# Zea mays ZEAMMB73_Zm00001d034890 – Outer envelope pore protein 24A chloroplastic

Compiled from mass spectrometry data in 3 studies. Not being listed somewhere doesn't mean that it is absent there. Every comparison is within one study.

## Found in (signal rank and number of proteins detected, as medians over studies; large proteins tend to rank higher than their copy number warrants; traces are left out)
leaf	#330 of 1700 (1 study)
leaf (Zea mays with Bipolaris maydis)	#390 of 680 (1 study)
root	#1200 of 2200 (1 study)